**shg1 – Set1 complex component shg1, Schizosaccharomyces pombe**

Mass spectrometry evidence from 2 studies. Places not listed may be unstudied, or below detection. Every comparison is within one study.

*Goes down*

phosphate-free medium for 8 h vs before starvation [Schizosaccharomyces pombe whole-cell lysates]: 1.4x
phosphate-free medium for 12 h vs before starvation [Schizosaccharomyces pombe whole-cell lysates]: 1.6x
phosphate-free medium for 24 h vs before starvation [Schizosaccharomyces pombe whole-cell lysates]: 1.6x
phosphate starvation for 12 h vs phosphate-replete medium [culture medium of Schizosaccharomyces pombe cells grown in defined synthetic medium for 12 h]: 1.8x (n=3)